== IDH1 Isocitrate dehydrogenase, Felis catus [M3W1B8] ==

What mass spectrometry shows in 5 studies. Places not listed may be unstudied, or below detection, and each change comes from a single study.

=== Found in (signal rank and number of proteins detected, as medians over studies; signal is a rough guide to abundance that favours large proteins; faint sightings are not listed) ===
- oocytes: #62 of 3200 (1 study)
- renal cortex: #75 of 2600 (1 study)
- renal medulla: #190 of 2400 (1 study)
- brain: #300 of 1300 (1 study)
- connective tissue: #550 of 1800 (1 study)
- adipose tissue: #240 of 350 (1 study)
- blood serum: #550 of 1600 (1 study)
- skeletal muscle: #1400 of 2100 (1 study)